**Drosophila melanogaster Dmel\CG18081 – Zinc finger protein 706 [Q9VUU7]**

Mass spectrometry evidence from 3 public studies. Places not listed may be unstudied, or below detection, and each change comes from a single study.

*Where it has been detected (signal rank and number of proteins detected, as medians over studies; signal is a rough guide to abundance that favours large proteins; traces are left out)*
embryo [#990 of 1600 (1 study)]
larva [#3400 of 5000 (1 study)]

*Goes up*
Virilizer knockdown vs lacZ control knockdown — Drosophila S2R+ cells — 1.5-fold (n=4)